Title: EFHB, EF-hand domain-containing family member B, Homo sapiens

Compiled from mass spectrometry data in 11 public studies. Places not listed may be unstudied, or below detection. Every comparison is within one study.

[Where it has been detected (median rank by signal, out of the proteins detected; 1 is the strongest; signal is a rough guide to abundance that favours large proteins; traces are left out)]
- sperm [rank 840 of 4000 (7 studies, 560 to 1900)]
- nasal epithelium ALI culture [rank 2000 of 4300 (1 study)]
- nasal epithelium ALI culture (Homo sapiens with Severe acute respiratory syndrome coronavirus 2) [rank 2100 of 4300 (1 study)]
- bronchoalveolar lavage fluid [rank 2400 of 4600 (1 study)]
- ovarian tumor [rank 5800 of 8900 (1 study)]

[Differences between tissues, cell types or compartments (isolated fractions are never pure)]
- FOXJ1-positive vs FOXJ1-negative epithelium [laser-microdissected epithelial cells from human fallopian tube lesions and high-grade serous carcinoma]: 1.7x higher (n=25)